Signal peptidase complex subunit 2 (SPC25), Plasmodium falciparum

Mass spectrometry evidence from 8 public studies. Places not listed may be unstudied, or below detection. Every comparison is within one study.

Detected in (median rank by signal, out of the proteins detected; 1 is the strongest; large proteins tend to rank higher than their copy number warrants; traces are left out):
- gametocytes: rank 590 of 3300 (2 studies, 310 to 880)
- cultured cells: rank 630 of 3500 (3 studies, 280 to 700)
- stage V gametocytes: rank 530 of 2300 (1 study)
- asexual blood stage (Plasmodium falciparum with Homo sapiens): rank 1100 of 5900 (1 study)
- ookinetes: rank 660 of 1400 (1 study)

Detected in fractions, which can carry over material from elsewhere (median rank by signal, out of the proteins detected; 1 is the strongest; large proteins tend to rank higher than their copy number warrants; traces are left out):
- gametocytes, 35-45% sucrose fraction: rank 83 of 1700 (1 study)
- gametocytes, 45-60% sucrose fraction: rank 100 of 1700 (1 study)
- gametocytes, 25-35% sucrose fraction: rank 170 of 1600 (1 study)